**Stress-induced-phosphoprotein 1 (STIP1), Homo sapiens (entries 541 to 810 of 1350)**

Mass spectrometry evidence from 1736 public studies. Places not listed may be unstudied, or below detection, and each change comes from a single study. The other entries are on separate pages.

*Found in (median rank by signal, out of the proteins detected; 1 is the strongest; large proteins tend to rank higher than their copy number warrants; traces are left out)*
• H1688 cells  #180 of 2200 (1 study)
• myoblasts  #200 of 2700 (2 studies, 160 to 240)
• iPS cells  #220 of 3400 (5 studies, 89 to 240)
• conventional CD4+ T cells  #210 of 3000 (1 study)
• HGEK-16 gingival keratinocytes  #220 of 3100 (1 study)
• NCI-H292 cells  #180 of 2000 (1 study)
• Caki-1 cells  #180 of 2200 (3 studies, 110 to 210)
• leukemic stem/progenitor cells  #350 of 7800 (1 study)
• intestinal epithelial cell monolayers  #290 of 5500 (1 study)
• proximal tubular epithelial cells  #320 of 6400 (1 study)
• SNU-387 cells  #320 of 6300 (2 studies, 310 to 320)
• OE19 cells  #230 of 3200 (1 study)
• CD3+ T cells  #220 of 3100 (1 study)
• Mast97 cells  #370 of 8700 (1 study)
• colon organoids  #230 of 3300 (3 studies, 220 to 250)
• SK-MEL-147 cells  #360 of 8000 (1 study)
• glioblastoma tumor  #220 of 3100 (1 study)
• hippocampus  #260 of 4100 (4 studies, 94 to 310)
• differentiated neurons  #230 of 3200 (1 study)
• trophectoderm stem cells  #220 of 3000 (1 study)
• chronic lymphocytic leukemia cells  #250 of 3800 (3 studies, 210 to 730)
• OV231 cells  #340 of 7200 (1 study)
• peripheral blood mononuclear cells  #310 of 5900 (5 studies, 120 to 710)
• 451Lu cells  #260 of 4000 (1 study)
• microglia  #350 of 7200 (1 study)
• SW1710 cells  #210 of 2500 (1 study)
• glioblastoma  #240 of 3400 (8 studies, middle half 190 to 270)
• AGS cells  #300 of 5300 (3 studies, 290 to 460)
• PeTa cells  #250 of 3700 (1 study)
• Huh7 xenograft tumor (Homo sapiens with Mus musculus)  #270 of 4400 (1 study)
• mammary xenograft tumor (Homo sapiens with Mus musculus)  #370 of 8100 (1 study)
• 143B cells  #280 of 4500 (1 study)
• perirhinal cortex  #290 of 4900 (1 study)
• NCI-H23 cells  #310 of 5400 (2 studies, 180 to 430)
• cerebral cortex  #280 of 4600 (6 studies, 220 to 720)
• exocrine pancreas  #320 of 5800 (2 studies, 300 to 340)
• AML blasts  #320 of 5800 (2 studies, 300 to 330)
• mobilized peripheral blood CD34+ cells  #380 of 8300 (1 study)
• T24 cells  #230 of 3000 (3 studies, 130 to 600)
• colorectal adenoma  #300 of 5200 (2 studies, 220 to 380)
• keratinocytes  #270 of 4100 (6 studies, 77 to 530)
• podocytes  #220 of 2700 (2 studies, 140 to 300)
• liver metastasis  #350 of 7000 (1 study)
• brain organoids (Homo sapiens with Oropouche virus)  #310 of 5200 (1 study)
• NLF cells  #250 of 3600 (1 study)
• HFE145 cells  #210 of 2400 (1 study)
• dermal fibroblasts  #310 of 5300 (10 studies, middle half 250 to 620)
• BEAS-2B cells  #210 of 2500 (3 studies, 160 to 230)
• CHLA-266 cells  #220 of 2700 (1 study)
• cerebellum  #260 of 3700 (5 studies, 140 to 620)
• regulatory T cells  #240 of 3100 (1 study)
• lung tumor  #300 of 4700 (5 studies, 210 to 500)
• LGG275 astrocytoma cells  #320 of 5300 (1 study)
• HT-1080 cells  #310 of 5000 (5 studies, 75 to 420)
• Purkinje cells  #250 of 3400 (1 study)
• iPSC-derived neural stem cells  #170 of 1500 (1 study)
• head and neck squamous cell carcinoma tumor  #420 of 9200 (1 study)
• low-density neutrophils  #250 of 3200 (1 study)
• MUTZ-3 cells  #290 of 4200 (1 study)
• colon submucosa/wall  #240 of 3000 (1 study)
• RH36 cells  #290 of 4300 (1 study)
• gastric tumor tissue  #170 of 1500 (1 study)
• NCI-H1975 cells  #330 of 5500 (2 studies, 200 to 450)
• vertebra  #340 of 5700 (1 study)
• prostate cancer cells  #300 of 4500 (4 studies, 54 to 460)
• bronchial epithelial cells  #270 of 3700 (3 studies, 180 to 300)
• adipose tissue mast cells  #250 of 3000 (1 study)
• SK-N-BE(2)-C cells  #310 of 4700 (1 study)
• iPSC-derived neural stem cells (Homo sapiens with Dengue virus)  #180 of 1500 (1 study)
• ChiPS4 cells  #280 of 3900 (1 study)
• skin mast cells  #250 of 2900 (1 study)
• HCC38 cells  #140 of 960 (1 study)
• pancreatic tumor  #330 of 5100 (4 studies, 280 to 440)
• CA1 region of hippocampus  #340 of 5300 (1 study)
• BLM cells  #410 of 7700 (1 study)
• SNU-475 cells  #150 of 1000 (1 study)
• iPSC-derived astrocytes  #380 of 6800 (4 studies, 230 to 560)
• C1R cells  #220 of 2200 (1 study)
• iPSC-derived podocytes  #280 of 3400 (1 study)
• Caki-2 cells  #220 of 2100 (2 studies, 210 to 220)
• H292 cells  #190 of 1700 (1 study)
• left atrium  #350 of 5300 (1 study)
• KCNR cells  #450 of 8700 (1 study)
• peripheral blood AML blasts  #360 of 5500 (1 study)
• monocyte-derived macrophages  #300 of 3900 (10 studies, middle half 140 to 450)
• CaOV3 cells  #340 of 5000 (1 study)
• SK-HEP-1 cells  #290 of 3600 (1 study)
• B cells  #260 of 2900 (3 studies, 69 to 1500)
• motor cortex  #270 of 3000 (1 study)
• cortical plate  #250 of 2600 (1 study)
• foreskin fibroblasts  #270 of 3000 (3 studies, 150 to 500)
• MCF10A cells  #290 of 3400 (11 studies, middle half 150 to 340)
• lung  #280 of 3200 (10 studies, middle half 260 to 400)
• platelets  #280 of 3100 (7 studies, 82 to 490)
• SCC-25 cells  #280 of 3300 (1 study)
• colon goblet cells  #410 of 6800 (1 study)
• epidermis of skin equivalent  #300 of 3700 (1 study)
• adrenal gland  #400 of 6300 (3 studies, 210 to 400)
• HCC827 cells  #340 of 4500 (2 studies, 56 to 630)
• skin fibroblasts  #310 of 3800 (9 studies, middle half 240 to 410)
• skeletal muscle myotubes  #300 of 3400 (2 studies, 290 to 310)
• bone marrow mesenchymal stromal cells  #360 of 4800 (2 studies, 260 to 450)
• KGN cells  #330 of 4100 (3 studies, 180 to 330)
• HFF-1 cells  #350 of 4700 (4 studies, 240 to 610)
• BT40 cells  #350 of 4600 (1 study)
• BE(2)-C cells  #380 of 5400 (2 studies, 300 to 470)
• HFF-1 cells (Homo sapiens with Monkeypox virus)  #290 of 3000 (1 study)
• frontal cortex  #310 of 3500 (6 studies, 120 to 530)
• pelvis  #390 of 5400 (1 study)
• HSC-6 cells  #300 of 3200 (1 study)
• articular chondrocytes  #450 of 7200 (1 study)
• tumor interstitial fluid  #200 of 1400 (2 studies, 170 to 220)
• NUGC-4 cells  #260 of 2300 (1 study)
• HMEC-1 cells  #310 of 3300 (1 study)
• prostate  #270 of 2500 (4 studies, 150 to 530)
• epithelial cells  #290 of 2900 (1 study)
• cardiac organoids  #390 of 5200 (2 studies, 310 to 470)
• SaOS-2 cells  #400 of 5400 (2 studies, 72 to 720)
• occipital cortex  #340 of 3800 (1 study)
• endothelial cells  #280 of 2700 (2 studies, 76 to 490)
• patient-derived tumoroids  #450 of 6600 (1 study)
• monocytes  #300 of 2900 (4 studies, 130 to 610)
• BT12 cells  #270 of 2400 (1 study)
• pelvis bone marrow  #410 of 5500 (1 study)
• cardiac fibroblasts  #310 of 3200 (2 studies, 290 to 340)
• iPSC-derived neural stem cells (Homo sapiens with Zika virus)  #210 of 1500 (1 study)
• retina  #360 of 4100 (2 studies, 150 to 560)
• bronchoalveolar lavage fluid  #240 of 1900 (4 studies, 180 to 1600)
• 3D intestinal model  #180 of 1100 (1 study)
• dentate gyrus  #390 of 4900 (1 study)
• honeycomb cyst airway  #340 of 3500 (1 study)
• intestinal organoid monolayers (Homo sapiens with microbial community)  #450 of 6300 (1 study)
• buccal epithelial cells  #120 of 440 (1 study)
• CD8+ T cell clones  #300 of 2800 (1 study)
• cerebral thrombus  #130 of 530 (1 study)
• urinary bladder  #320 of 3100 (2 studies, 79 to 560)
• skull bone marrow  #380 of 4300 (1 study)
• bone marrow  #360 of 3800 (2 studies, 280 to 440)
• ascending colon  #280 of 2300 (1 study)
• lymph node perfusate  #220 of 1500 (1 study)
• breast tumor  #330 of 3200 (9 studies, middle half 240 to 370)
• bone marrow reticulocytes  #240 of 1700 (1 study)
• lung airway cells  #230 of 1500 (1 study)
• transplanted colon organoids  #400 of 4700 (1 study)
• left atrial appendage  #280 of 2200 (1 study)
• air-liquid interface bronchial epithelial cultures (Homo sapiens with Rhinovirus C)  #260 of 1900 (1 study)
• sensorimotor cortex  #340 of 3200 (1 study)
• ReN-derived astrocytes  #290 of 2300 (1 study)
• macrophages  #360 of 3600 (2 studies, 170 to 560)
• placenta  #240 of 1600 (3 studies, 140 to 410)
• induced hepatocytes  #460 of 5900 (1 study)
• paraganglioma  #360 of 3500 (1 study)
• pancreatic tumor epithelium  #340 of 3200 (1 study)
• iris  #320 of 2800 (1 study)
• H1944 cells  #320 of 2700 (1 study)
• thrombus  #260 of 1800 (2 studies, 190 to 320)
• pancreatic ductal adenocarcinoma xenograft (Homo sapiens with Mus musculus)  #320 of 2800 (1 study)
• skull  #400 of 4200 (2 studies, 350 to 450)
• endometrial stromal cells  #220 of 1300 (1 study)
• hepatic stellate cells  #500 of 6400 (1 study)
• tumor-associated macrophages  #420 of 4700 (2 studies, 220 to 630)
• substantia nigra  #350 of 3200 (4 studies, 280 to 560)
• colorectal tumor  #400 of 4000 (5 studies, 240 to 1200)
• differentiated SH-SY5Y cells  #230 of 1300 (1 study)
• mural thrombus  #260 of 1700 (1 study)
• bone marrow mesenchymal progenitor cells  #370 of 3500 (1 study)
• blood  #200 of 950 (3 studies, 120 to 480)
• colon mucosa  #390 of 3700 (4 studies, 290 to 450)
• infected red blood cells (Plasmodium falciparum with Homo sapiens)  #280 of 1900 (1 study)
• kidney organoids  #400 of 3800 (2 studies, 190 to 610)
• hepatic progenitor cells  #380 of 3400 (1 study)
• kidney tubulointerstitium  #540 of 6800 (1 study)
• soleus muscle  #450 of 4700 (2 studies, 340 to 560)
• visceral adipose tissue  #320 of 2300 (3 studies, 300 to 480)
• epidermis  #300 of 2100 (4 studies, 160 to 480)
• gastric tumor tissue immune cells  #270 of 1600 (1 study)
• meningioma  #310 of 2100 (1 study)
• medulla oblongata  #360 of 2900 (1 study)
• WI-38 cells  #340 of 2500 (1 study)
• skin organoid epidermis  #570 of 7100 (1 study)
• MKN45 cells  #340 of 2400 (1 study)
• circulating osteoprogenitor cells  #360 of 2900 (1 study)
• prostate tumor xenograft  #260 of 1500 (1 study)
• cerebellar cortex  #230 of 1100 (2 studies, 170 to 300)
• SUP-T1 cells  #360 of 2700 (2 studies, 200 to 510)
• NBL-S cells  #430 of 3900 (1 study)
• ocular surface  #280 of 1600 (1 study)
• infrarenal aorta  #340 of 2300 (1 study)
• skin dermal-epidermal junction  #210 of 920 (1 study)
• coronary artery  #210 of 880 (1 study)
• teratoma  #420 of 3400 (1 study)
• LN-229 cells  #320 of 2000 (2 studies, 110 to 520)
• 3D intestinal model (Homo sapiens with Entamoeba histolytica)  #250 of 1200 (1 study)
• femoral artery  #440 of 3600 (1 study)
• blood neutrophils  #430 of 3500 (10 studies, middle half 370 to 570)
• testicular peritubular cells  #370 of 2600 (2 studies, 250 to 480)
• esophagus  #420 of 3400 (5 studies, 130 to 570)
• middle temporal gyrus  #420 of 3200 (1 study)
• C3A cells  #430 of 3400 (1 study)
• organotypic epidermis  #600 of 6700 (1 study)
• tear fluid  #380 of 2700 (6 studies, 210 to 710)
• exocrine pancreas parenchyma  #370 of 2500 (1 study)
• left ventricle  #530 of 5000 (5 studies, 280 to 580)
• breast  #350 of 2300 (6 studies, 200 to 690)
• white matter  #380 of 2600 (5 studies, 220 to 560)
• alveolar type 2 epithelial cells  #380 of 2600 (1 study)
• white blood cells  #350 of 2100 (2 studies, 240 to 460)
• anterior lens capsule  #560 of 5500 (1 study)
• adipose-derived stem cells  #420 of 3100 (1 study)
• brown adipocytes  #420 of 3100 (1 study)
• adrenal medulla  #380 of 2400 (1 study)
• thyroid gland  #480 of 4000 (3 studies, 320 to 650)
• AML cells  #600 of 6000 (3 studies, 54 to 660)
• Huh7 cells (Homo sapiens with Poliovirus)  #330 of 1800 (1 study)
• neutrophils  #430 of 3100 (4 studies, 160 to 580)
• skeletal muscle organoids  #240 of 920 (1 study)
• pancreas  #470 of 3600 (6 studies, 310 to 520)
• colon  #510 of 4300 (9 studies, middle half 500 to 680)
• olfactory bulb  #440 of 3000 (2 studies, 230 to 640)
• ileum  #480 of 3500 (1 study)
• BxPC-3 cells  #460 of 3300 (3 studies, 84 to 470)
• RCC4 cells  #640 of 6300 (1 study)
• skin  #430 of 2900 (13 studies, middle half 260 to 490)
• skeletal muscle  #370 of 2100 (17 studies, middle half 310 to 520)
• cardiac microtissue  #470 of 3300 (1 study)
• muscle-tendon tissue  #450 of 3000 (1 study)
• jejunal enteroids  #670 of 6700 (1 study)
• Huh7 cells (Homo sapiens with Zika virus)  #350 of 1800 (1 study)
• Tig120 fibroblasts  #480 of 3500 (1 study)
• nasal secretions  #310 of 1400 (1 study)
• HK-2 cells  #560 of 4600 (2 studies, 110 to 1000)
• D283 Med cells  #820 of 9600 (1 study)
• ovary  #500 of 3600 (2 studies, 340 to 660)
• leukocytes  #250 of 880 (1 study)
• epidermal keratinocytes  #460 of 2900 (3 studies, 390 to 1100)
• BJ fibroblasts  #420 of 2500 (1 study)
• skeletal muscle fibers  #390 of 2200 (7 studies, 250 to 810)
• high-grade glioma  #500 of 3500 (2 studies, 460 to 540)
• small airway  #440 of 2600 (1 study)
• brainstem  #550 of 4000 (1 study)
• cytotrophoblast progenitor cells  #470 of 2900 (1 study)
• outer foreskin  #210 of 600 (1 study)
• hepatocyte-like cells  #500 of 3300 (1 study)
• right ventricle myocardium  #450 of 2600 (1 study)
• aortic valve  #540 of 3800 (1 study)
• tear fluid and conjunctival cells  #290 of 1100 (1 study)
• subcutaneous adipose tissue  #490 of 3100 (4 studies, 350 to 890)
• mitral valve  #480 of 3000 (1 study)
• inner foreskin  #210 of 580 (1 study)
• gingival crevicular fluid (Homo sapiens with microbial community)  #440 of 2500 (1 study)
• vertebra bone marrow  #660 of 5400 (1 study)
• articular cartilage  #560 of 3800 (2 studies, 420 to 700)
• meninges  #470 of 2800 (2 studies, 460 to 490)
• myospheres  #450 of 2500 (1 study)
• primary hepatocytes  #640 of 4900 (3 studies, 630 to 950)
• oral squamous cell carcinoma tissue  #380 of 1700 (1 study)
• heart left ventricle  #510 of 3100 (5 studies, 150 to 560)
• MSTO-211H spheroids  #180 of 360 (1 study)
• tonsil  #550 of 3600 (2 studies, 480 to 630)
• glioblastoma stem cells  #500 of 2900 (2 studies, 130 to 860)
• parietal cortex  #560 of 3700 (1 study)
• kidney cortex  #520 of 3100 (3 studies, 270 to 540)
• melanoma tumor  #490 of 2700 (1 study)
• iPSC-derived cardioids  #640 of 4600 (1 study)
• temporal lobe  #590 of 3800 (1 study)
• RT-112 cells  #480 of 2600 (2 studies, 200 to 770)
• PEO1 cells  #760 of 6300 (1 study)
• chorionic villi  #320 of 1100 (2 studies, 210 to 440)
• dermis  #460 of 2300 (3 studies, 220 to 570)
• sperm  #490 of 2600 (9 studies, middle half 400 to 520)